NUBPL, NUBP iron-sulfur cluster assembly factor, mitochondrial in Sus scrofa [ENSSSCP00000026936]

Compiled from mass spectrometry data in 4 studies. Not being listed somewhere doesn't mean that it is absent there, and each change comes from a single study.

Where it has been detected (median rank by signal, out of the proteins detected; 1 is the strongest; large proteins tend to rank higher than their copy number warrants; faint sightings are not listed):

heart left ventricle: #1900 of 3500 (1 study)
left ventricle: #3000 of 5000 (1 study)
right ventricle: #3200 of 5000 (1 study)
longissimus dorsi muscle: #3400 of 5100 (1 study)
right atrium: #3600 of 5200 (1 study)
pancreas: #3900 of 6000 (1 study)

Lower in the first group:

6 months vs 0 months old, small-body Lijiang pigs — longissimus dorsi muscle of small-body Lijiang pigs — 1.6× (n=3)